Amuc_1686 (Beta-galactosidase) in Akkermansia muciniphila [B2UM60]

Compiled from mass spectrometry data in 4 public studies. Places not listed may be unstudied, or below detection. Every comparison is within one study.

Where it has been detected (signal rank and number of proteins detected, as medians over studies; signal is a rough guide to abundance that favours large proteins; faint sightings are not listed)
  cultured cells  #200 of 1100 (2 studies, 79 to 310)
  feces (Mus musculus with Bacteroides caecimuris with Akkermansia muciniphila)  #1900 of 3900 (1 study)

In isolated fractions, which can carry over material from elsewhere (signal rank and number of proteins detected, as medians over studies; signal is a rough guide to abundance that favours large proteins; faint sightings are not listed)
  cultured cells, EV-free supernatant  #200 of 1000 (1 study)
  cultured cells, extracellular vesicles  #290 of 1200 (1 study)

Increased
  added Akkermansia muciniphila vs Bacteroides caecimuris alone, in control mice — feces of gnotobiotic mice colonized with Bacteroides caecimuris — quantified only in wild type, +Akkermansia (n=6)
  added Akkermansia muciniphila vs Bacteroides caecimuris alone, in Hsp60-deleted mice — feces of gnotobiotic mice colonized with Bacteroides caecimuris — quantified only in Hsp60 deletion, +Akkermansia (n=6)

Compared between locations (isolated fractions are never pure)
  extracellular vesicles vs EV-free supernatant — secreted fractions of Akkermansia muciniphila culture medium — 2.6× lower (n=3)